**PC 20:4_18:1**

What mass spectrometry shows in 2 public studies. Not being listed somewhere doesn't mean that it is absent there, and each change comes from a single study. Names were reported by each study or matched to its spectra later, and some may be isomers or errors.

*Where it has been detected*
  U2OS cells (Homo sapiens) | 1 study
  mPDAC1 cells (Mus musculus) | 1 study
  pancreatic cancer cells (Mus musculus) | 1 study